# Ser-Thr

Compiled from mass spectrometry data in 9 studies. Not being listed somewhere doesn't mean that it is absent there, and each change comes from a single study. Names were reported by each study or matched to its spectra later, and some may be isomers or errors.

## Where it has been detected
liver (Homo sapiens) [1 study]
jejunum lumen (Homo sapiens) [1 study]
feces (Homo sapiens) [1 study]
hippocampus (Mus musculus) [1 study]
hypothalamus (Mus musculus) [1 study]
medulla (Mus musculus) [1 study]
midbrain (Mus musculus) [1 study]
olfactory bulb (Mus musculus) [1 study]
pons (Mus musculus) [1 study]
thalamus (Mus musculus) [1 study]
basal ganglia (Mus musculus) [1 study]
liver (Mus musculus) [1 study]
cecal contents (Mus musculus) [1 study]
cecal contents (Mus musculus with Eggerthella lenta) [1 study]
large intestine contents (Mus musculus) [1 study]
large intestine contents (Mus musculus with Eggerthella lenta) [1 study]
small intestine contents (Mus musculus) [1 study]
small intestine contents (Mus musculus with Eggerthella lenta) [1 study]
cultured cells (Veillonella parvula) [1 study]
small intestine lumen (microbial community with Homo sapiens) [1 study]
stool (microbial community with Homo sapiens) [1 study]
feces (microbial community with Homo sapiens) [1 study]

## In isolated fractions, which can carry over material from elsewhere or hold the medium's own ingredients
cultured cells, culture medium (Veillonella parvula) [1 study]

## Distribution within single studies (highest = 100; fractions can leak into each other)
Mus musculus: pons 100, hypothalamus 84, midbrain 78, medulla 75, down to olfactory bulb 15

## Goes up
age 2 months vs birth — feces of infants and young children — 5.1-fold (n=40)
age 6 months vs birth — feces of infants and young children — 4.3-fold (n=40)

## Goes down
intermittent fasting vs ad libitum feeding, in wild-type mice — liver of adult mice — 2.3-fold (n=4)

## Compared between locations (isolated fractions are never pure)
cerebellum vs cerebral cortex, both 16 weeks old — Mus musculus — 2-fold lower (n=16)
olfactory bulb vs cerebral cortex — brain regions of 92-week-old wild-type C57BL/6N mice — 2.9-fold lower (n=15)